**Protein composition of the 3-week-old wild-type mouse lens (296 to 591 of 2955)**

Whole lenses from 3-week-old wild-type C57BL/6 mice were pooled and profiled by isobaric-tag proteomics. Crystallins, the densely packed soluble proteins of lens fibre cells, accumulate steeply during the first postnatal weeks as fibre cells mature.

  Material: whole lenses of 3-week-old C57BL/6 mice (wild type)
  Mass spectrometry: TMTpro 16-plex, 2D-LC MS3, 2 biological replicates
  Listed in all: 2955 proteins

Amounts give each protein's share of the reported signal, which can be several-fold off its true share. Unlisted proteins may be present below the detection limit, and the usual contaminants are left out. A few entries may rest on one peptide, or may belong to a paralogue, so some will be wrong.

| gene | abundance (ppm) |
| --- | --- |
| Rpl13a | 120 |
| Serpinh1 | 110 |
| Psmc2 | 110 |
| Akr1a1 | 110 |
| Pea15 | 110 |
| Eif4g1 | 110 |
| Napa | 110 |
| Aprt | 110 |
| Psma3 | 110 |
| Eif1ax | 110 |
| Capn2 | 110 |
| Psmd3 | 110 |
| Rps5 | 110 |
| Lap3 | 110 |
| Cops3 | 110 |
| Rpl12 | 110 |
| Psmd6 | 110 |
| Gspt1 | 110 |
| Rps6 | 110 |
| Cap2 | 110 |
| Psmb5 | 110 |
| Rps18 | 110 |
| Nars1 | 110 |
| Hnrnpk | 110 |
| Ahcy | 110 |
| Cryz | 110 |
| Ide | 110 |
| Fdps | 110 |
| Syncrip | 110 |
| Rpl19 | 110 |
| Snd1 | 110 |
| Hnrnpa2b1 | 110 |
| Eif3h | 100 |
| Psmc5 | 100 |
| Rps11 | 100 |
| Rpl10 | 100 |
| Stat1 | 100 |
| Rps15 | 100 |
| Aars1 | 100 |
| Cyrib | 100 |
| Fkbp3 | 100 |
| Gars1 | 100 |
| Ckap5 | 100 |
| Mars1 | 100 |
| Cand2 | 100 |
| Lmnb1 | 100 |
| Nid1 | 100 |
| Atic | 100 |
| Thop1 | 100 |
| Rps14 | 100 |
| Rpl13 | 100 |
| Qars1 | 99 |
| Psmc6 | 99 |
| Eif2s2 | 98 |
| Nrcam | 98 |
| Cndp2 | 97 |
| Psma5 | 97 |
| G6pdx | 97 |
| Nif3l1 | 97 |
| Herc4 | 96 |
| Cacybp | 96 |
| Tbcb | 96 |
| Rhoa | 96 |
| Dst | 96 |
| Ap2b1 | 96 |
| Plaat3 | 95 |
| Arl3 | 95 |
| Rpl15 | 95 |
| Snx1 | 95 |
| Anxa3 | 95 |
| Fkbp4 | 95 |
| Sorbs1 | 94 |
| Rps8 | 94 |
| Pcmt1 | 94 |
| Calm1 | 93 |
| Kars1 | 93 |
| St13 | 93 |
| Glrx3 | 92 |
| Capzb | 91 |
| Cul3 | 91 |
| Atp1a1 | 91 |
| Copb2 | 90 |
| Pafah1b2 | 90 |
| Lims1 | 89 |
| Psmd14 | 89 |
| Rpl9 | 89 |
| Gclc | 89 |
| Tpp2 | 89 |
| Ddx1 | 89 |
| Cdh2 | 89 |
| Ola1 | 88 |
| Rpl11 | 88 |
| Txn | 88 |
| Dnm1l | 88 |
| Hspg2 | 88 |
| Psmb2 | 88 |
| Lta4h | 87 |
| Psmd12 | 87 |
| Ggct | 87 |
| Copb1 | 86 |
| Rpl28 | 86 |
| Rab14 | 85 |
| Rpl21 | 85 |
| Hnrnpm | 85 |
| Gart | 85 |
| Rpl14 | 85 |
| Ap2m1 | 84 |
| Coro1c | 84 |
| Rps20 | 84 |
| Gpd1 | 84 |
| Psme1 | 83 |
| Got2 | 83 |
| Atxn10 | 83 |
| Psmb1 | 83 |
| Farsb | 82 |
| Tubb4a | 82 |
| Lamb1 | 82 |
| Ahsa1 | 82 |
| Impdh2 | 82 |
| Psma4 | 82 |
| Cdc42 | 81 |
| Pcbp1 | 81 |
| Klc1 | 81 |
| Actr2 | 81 |
| Erp29 | 81 |
| Rab2a | 80 |
| Ptges3 | 80 |
| Rtcb | 80 |
| Hint1 | 80 |
| Pitpna | 80 |
| Plaa | 80 |
| Avil | 80 |
| Cbr1 | 79 |
| Slc25a4 | 79 |
| Cse1l | 79 |
| Atp6v1b2 | 78 |
| Scrn1 | 78 |
| Rpl37a | 78 |
| Vars1 | 78 |
| Rpl27a | 78 |
| Hnrnpd | 77 |
| Arhgdia | 77 |
| Ganab | 77 |
| Gcn1 | 76 |
| Rpl38 | 76 |
| Eif3i | 76 |
| Atp2a2 | 76 |
| Psmb7 | 75 |
| Memo1 | 75 |
| Nudc | 75 |
| Plxna1 | 75 |
| Coro2b | 74 |
| Psma7 | 74 |
| Oga | 74 |
| Mapk1 | 74 |
| Tbca | 73 |
| Abce1 | 72 |
| Naa50 | 72 |
| Pon2 | 72 |
| Hnrnpr | 72 |
| Prdx6 | 72 |
| Asl | 71 |
| Clic5 | 71 |
| Nsfl1c | 71 |
| Gdi1 | 71 |
| Dctn2 | 71 |
| Ddx3x | 71 |
| Aldh9a1 | 70 |
| Ncam1 | 70 |
| Arpc2 | 69 |
| Rps9 | 69 |
| Dbn1 | 69 |
| Rps25 | 68 |
| Eif3k | 68 |
| Tubb6 | 68 |
| Csnk2a1 | 68 |
| Rpl29 | 68 |
| Pacsin3 | 67 |
| Pgls | 67 |
| Cadm1 | 66 |
| Septin2 | 66 |
| Ugp2 | 66 |
| Psme4 | 66 |
| Rab10 | 66 |
| Ranbp1 | 65 |
| Eif3m | 65 |
| Acly | 65 |
| Vdac2 | 65 |
| Dynll2 | 65 |
| Tln2 | 65 |
| Anp32a | 65 |
| Czib | 65 |
| Cops6 | 64 |
| Hnrnpl | 64 |
| Cpt2 | 64 |
| Aimp1 | 64 |
| Epb41l3 | 64 |
| Strap | 64 |
| Pygb | 64 |
| Tsn | 64 |
| Ywhaq | 63 |
| Lmna | 63 |
| Arpc1a | 63 |
| Mocs2 | 63 |
| Amph | 63 |
| Cald1 | 62 |
| Ndufa13 | 62 |
| Arhgap1 | 62 |
| Rps24 | 62 |
| Slc3a2 | 62 |
| Rpl32 | 62 |
| Ube2k | 62 |
| Rad23b | 62 |
| Rpn1 | 62 |
| Hars1 | 62 |
| Snx5 | 62 |
| Tbcd | 62 |
| Ubr4 | 62 |
| Rcn1 | 61 |
| Gbf1 | 61 |
| Arcn1 | 61 |
| Psmd7 | 61 |
| Rilpl1 | 61 |
| P4ha1 | 61 |
| Eif3g | 61 |
| Ppid | 60 |
| Atp6v1a | 60 |
| Ap1b1 | 60 |
| Trim28 | 60 |
| Actr1a | 60 |
| Nmt1 | 60 |
| Cttn | 59 |
| Ube2l3 | 59 |
| Mapk3 | 59 |
| Vat1 | 59 |
| Aco2 | 59 |
| Tardbp | 59 |
| Atp6v1e1 | 59 |
| Ddt | 59 |
| Osbp | 59 |
| Fscn1 | 58 |
| Mapre1 | 58 |
| H3-5 | 58 |
| H1-5 | 58 |
| Xpo7 | 58 |
| Eif3d | 58 |
| Ckap4 | 58 |
| Cops5 | 57 |
| Vcl | 57 |
| Msn | 57 |
| Pak2 | 57 |
| Psmd8 | 57 |
| Hectd1 | 57 |
| Rala | 57 |
| Dnaja2 | 57 |
| Snta1 | 57 |
| Vdac1 | 57 |
| Apeh | 57 |
| Cab39 | 56 |
| Itpa | 56 |
| Ddx19a | 56 |
| Chmp4b | 56 |
| Rpl26 | 56 |
| Actr3 | 56 |
| Slc25a5 | 56 |
| Csrp1 | 56 |
| Pafah1b3 | 55 |
| Cbx3 | 55 |
| Dld | 55 |
| Dnajc13 | 55 |
| Lrpap1 | 55 |
| Dync1li1 | 55 |
| Eif4g2 | 55 |
| Arpc4 | 54 |
| Snx6 | 54 |
| Cnn3 | 54 |
| Gnas | 54 |
| S100a6 | 54 |
| Sbds | 54 |
| Bcap31 | 54 |
| Sri | 53 |
| Flot2 | 53 |
| Eif4b | 53 |
| Ap2s1 | 53 |
| Bzw1 | 53 |
| Hyou1 | 53 |
| Dynll1 | 53 |
| Slc25a3 | 53 |
| Nek9 | 52 |
| Lamc1 | 52 |
| Hnrnpc | 52 |
| Hip1 | 52 |
| Chordc1 | 52 |
| Apex1 | 52 |
| Actn2 | 52 |
| Sec31a | 52 |